# Homo sapiens HEL113 (Vimentin)

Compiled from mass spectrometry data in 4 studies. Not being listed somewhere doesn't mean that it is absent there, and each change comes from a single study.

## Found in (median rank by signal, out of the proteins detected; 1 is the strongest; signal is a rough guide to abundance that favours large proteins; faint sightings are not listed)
  T2 cells; no. 59 of 4700 (1 study)

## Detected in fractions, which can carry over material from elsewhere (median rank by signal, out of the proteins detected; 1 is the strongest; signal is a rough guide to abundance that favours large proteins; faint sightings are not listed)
  monocyte-derived macrophages, cell surface; no. 1 of 890 (1 study)
  RPE-1 cells, culture medium; no. 21 of 410 (1 study)
  UL3 cells, acid-soluble proteins; no. 56 of 340 (1 study)